Annexin (ANXA3), Salmo salar [B5X999]

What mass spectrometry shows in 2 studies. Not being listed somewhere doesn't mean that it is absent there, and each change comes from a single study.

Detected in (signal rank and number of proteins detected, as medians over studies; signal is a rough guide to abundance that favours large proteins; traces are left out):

  pituitary gland: #220 of 9400 (1 study)
  telencephalon: #670 of 9700 (1 study)
  skin mucus: #270 of 860 (1 study)
  cerebellum: #1400 of 9300 (1 study)
  medulla oblongata: #1600 of 9100 (1 study)
  optic tectum: #2300 of 9400 (1 study)